**Tetrahydrofolic acid**

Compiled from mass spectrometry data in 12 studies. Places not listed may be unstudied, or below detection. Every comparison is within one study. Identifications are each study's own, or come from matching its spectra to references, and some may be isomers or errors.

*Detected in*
  blood plasma (Homo sapiens) [3 studies]
  feces (Homo sapiens) [2 studies]
  liver (Danio rerio) [1 study]
  pancreas (Homo sapiens) [1 study]
  blood serum (Homo sapiens) [1 study]
  kidney cortex (Mus musculus) [1 study]
  red blood cells (Mus musculus) [1 study]
  blood plasma (Mus musculus) [1 study]
  feces (Mus musculus) [1 study]
  liver (Mus musculus) [1 study]
  MEL cells (Mus musculus) [1 study]
  liver (Rattus norvegicus) [1 study]

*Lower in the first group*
  100 nM folic acid for 1 day vs 2000 nM folic acid — mouse erythroleukemia (MEL) cells — 3.6x (n=4)
  100 nM folic acid for 2 days vs 2000 nM folic acid — mouse erythroleukemia (MEL) cells — 18x (n=4)
  100 nM folic acid for 4 days vs 2000 nM folic acid — mouse erythroleukemia (MEL) cells — 38x (n=4)
  100 nM folic acid for 6 days vs 2000 nM folic acid — mouse erythroleukemia (MEL) cells — 56x (n=3)
  100 nM folic acid for 8 days vs 2000 nM folic acid — mouse erythroleukemia (MEL) cells — 65x (n=3)